# Gallus gallus Q9PTD6 (Ribosomal protein S6)

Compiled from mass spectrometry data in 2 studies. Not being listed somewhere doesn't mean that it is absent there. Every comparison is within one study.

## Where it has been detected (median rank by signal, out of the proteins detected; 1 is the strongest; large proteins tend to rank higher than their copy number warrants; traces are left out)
breast muscle: no. 750 of 1300 (1 study)

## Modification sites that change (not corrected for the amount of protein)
S242+S245 phosphorylation (Q9PTD6): chicken embryos (blastoderm) | cold storage at 16 °C for 1 day vs fresh | 3.1× lower (n=3)
S242+S245 phosphorylation (Q9PTD6): chicken embryos (blastoderm) | diapause (cold storage at 16 °C for about a week) vs fresh | 2.8× lower (n=3)
S242+S245 phosphorylation (Q9PTD6): chicken embryos (blastoderm) | 4 h incubation at 37.8 °C vs diapause | 4.7× higher (n=3)